Title: SOD2 (Superoxide dismutase) in Chlorocebus sabaeus

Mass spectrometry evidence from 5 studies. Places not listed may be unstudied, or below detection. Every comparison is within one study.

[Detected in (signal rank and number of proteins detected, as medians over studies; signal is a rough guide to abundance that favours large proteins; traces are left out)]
* Vero E6 cells (Chlorocebus sabaeus with Severe acute respiratory syndrome coronavirus 2) [#510 of 4300 (4 studies, 330 to 680)]
* COS-7 cells [#750 of 7900 (1 study)]
* Vero E6 cells [#1600 of 6100 (1 study)]

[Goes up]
* SARS-CoV-2 infection (24 h) vs mock — Vero E6 African green monkey kidney cells — 2.3x (n=3)